# PC 42:9

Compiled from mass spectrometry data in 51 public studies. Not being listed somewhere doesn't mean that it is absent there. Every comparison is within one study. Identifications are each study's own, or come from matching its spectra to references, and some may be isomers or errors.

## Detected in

  blood plasma (Homo sapiens) — 6 studies
  blood plasma (Mus musculus) — 5 studies
  liver (Mus musculus) — 5 studies
  sciatic nerve (Mus musculus) — 3 studies
  cerebral cortex (Mus musculus) — 3 studies
  blood plasma (Rattus norvegicus) — 3 studies
  blood serum (Homo sapiens) — 2 studies
  kidney (Mus musculus) — 2 studies
  retina (Mus musculus) — 2 studies
  skeletal muscle (Mus musculus) — 2 studies
  basal ganglia (Mus musculus) — 2 studies
  cerebellum (Mus musculus) — 2 studies
  hippocampus (Mus musculus) — 2 studies
  hypothalamus (Mus musculus) — 2 studies
  medulla (Mus musculus) — 2 studies
  midbrain (Mus musculus) — 2 studies
  olfactory bulb (Mus musculus) — 2 studies
  pons (Mus musculus) — 2 studies
  thalamus (Mus musculus) — 2 studies
  blood serum (Mus musculus) — 2 studies
  brain (Mus musculus) — 2 studies
  liver (Rattus norvegicus) — 2 studies
  skeletal muscle (Danio rerio) — 1 study
  HEK293 cells (Homo sapiens) — 1 study
  Huh7 cells (Homo sapiens) — 1 study
  pancreatic cyst fluid (Homo sapiens) — 1 study
  skeletal muscle (Homo sapiens) — 1 study
  muscle (Homo sapiens) — 1 study
  prostate (Homo sapiens) — 1 study
  22Rv1 cells (Homo sapiens) — 1 study
  A375 cells (Homo sapiens) — 1 study
  MIA PaCa-2 cells (Homo sapiens) — 1 study
  foreskin fibroblasts (Homo sapiens) — 1 study
  foreskin fibroblasts (Homo sapiens with Human betaherpesvirus 5) — 1 study
  Hep3B cells (Homo sapiens) — 1 study
  HT-1080 cells (Homo sapiens) — 1 study
  dorsal root ganglion (Mus musculus) — 1 study
  epididymal adipose tissue (Mus musculus) — 1 study
  lung airways (Mus musculus) — 1 study
  heart (Mus musculus) — 1 study
  spinal cord (Mus musculus) — 1 study
  heart ventricle (Mus musculus) — 1 study
  mPDAC1 cells (Mus musculus) — 1 study
  pancreatic cancer cells (Mus musculus) — 1 study
  supraspinatus muscle (Rattus norvegicus) — 1 study
  distal colon (Rattus norvegicus) — 1 study
  blood serum (Rattus norvegicus) — 1 study
  hippocampus (Rattus norvegicus) — 1 study
  gastrocnemius muscle (Rattus norvegicus) — 1 study
  heart (Rattus norvegicus) — 1 study
  kidney (Rattus norvegicus) — 1 study
  lung (Rattus norvegicus) — 1 study
  cultured cells (Trypanosoma brucei brucei) — 1 study

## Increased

  blood plasma of male C57BL/6 mice | high-fat diet vs control diet, at 16 weeks | 1.6× (n=10)
  dorsal root ganglia of male C57BL/6 mice | high-fat diet vs control diet, at 24 weeks | 2.9× (n=10)
  femoral muscle of male C57BL/6J mice | aged (112 weeks) vs young (8 weeks) | 2.6× (n=5)

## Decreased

  blood plasma of rats fed a low-fat control diet | after meal vs before meal, control low-fat diet | 1.8× (n=10)
  blood plasma of 26-week-old female mice | alkylglycerol diet vs standard chow, in dilated cardiomyopathy | 1.7× (n=7)
  blood plasma of 26-week-old female mice | alkylglycerol diet vs standard chow, in non-transgenic mice | 2.5× (n=11)
  blood plasma of 26-week-old male mice | alkylglycerol diet vs standard chow, in dilated cardiomyopathy | 1.8× (n=8)
  blood plasma of adult male FVB/NJ mice | streptozotocin-induced diabetes (16 weeks) vs non-diabetic vehicle | 1.9× (n=6)
  serum of 250-day-old female mice | high fat diet vs control diet, in Chchd10 S55L mutant mice | 2.1× (n=6)
  brain of Plp1-iCKO-Myrf mice | Cre-positive (Myrf loss) vs Cre-negative, 12 weeks after tamoxifen | 1.6× (n=5)
  brain of Plp1-iCKO-Myrf mice | Cre-positive (Myrf loss) vs Cre-negative, 18 weeks after tamoxifen | 1.7× (n=6)
  cultured bloodstream-form Trypanosoma brucei brucei strain 427 cells | MMV688279 (0.5 µM, 5 h) vs DMSO | 1.7× (n=4)
  cultured bloodstream-form Trypanosoma brucei brucei strain 427 cells | MMV688776 (0.5 µM, 5 h) vs DMSO | 1.6× (n=3)
  cultured bloodstream-form Trypanosoma brucei brucei strain 427 cells | MMV689028 (0.5 µM, 5 h) vs DMSO | 1.5× (n=4)
  ventricles of 26-week-old male mice | dilated cardiomyopathy vs non-transgenic, both on standard chow | 1.6× (n=7)
  human Hep3B cells expressing wild-type PNPLA3 | oleic acid (24 h) vs basal medium, in wild-type PNPLA3 cells | 2.5× (n=12)
  human Hep3B cells expressing PNPLA3(I148M) | oleic acid (24 h) vs basal medium, in PNPLA3(I148M) cells | 3× (n=12)
  KrasG12D; Trp53-null mouse pancreatic ductal adenocarcinoma cells (mPDAC1) cultured in RPMI-1640 | lipid-depleted vs lipid-replete serum, in RPMI | 3.3× (n=3)
  KrasG12D; Trp53-null mouse pancreatic ductal adenocarcinoma cells (mPDAC1) cultured in TIFM | lipid-depleted vs lipid-replete serum, in TIFM | 1.8× (n=3)
  KrasG12D; Trp53-null mouse pancreatic ductal adenocarcinoma cells (mPDAC1) cultured in TIFM supplemented with 1.149 mM arginine | lipid-depleted vs lipid-replete serum, in TIFM + arginine | 2.3× (n=3)
  prostate tissue from prostate cancer patients | prostate cancer vs adjacent benign tissue | 1.6× (n=48)
  spinal cord of Plp1-iCKO-Myrf mice | Cre-positive (Myrf loss) vs Cre-negative, 12 weeks after tamoxifen | 1.8× (n=5)
  spinal cord of Plp1-iCKO-Myrf mice | Cre-positive (Myrf loss) vs Cre-negative, 18 weeks after tamoxifen | 2.6× (n=8)
  spinal cord of Plp1-iCKO-Myrf mice | Cre-positive (Myrf loss) vs Cre-negative, 24 weeks after tamoxifen | 2.5× (n=3)
  left supraspinatus muscle of rats | 30 days after rotator cuff tear vs before tear | 3.1× (n=5)
  left supraspinatus muscle of rats | 60 days after rotator cuff tear vs before tear | 2.8× (n=5)
  ventricles of approximately 20-week-old female FVB/N mice | dnPI3K transgene (homozygous) vs non-transgenic, females | 1.9× (n=11)
  ventricles of approximately 20-week-old male FVB/N mice | dnPI3K transgene (homozygous) vs non-transgenic, males | 1.9× (n=7)
  ventricles of approximately 20-week-old male FVB/N mice | dnPI3K transgene (heterozygous) vs non-transgenic, males | 1.5× (n=10)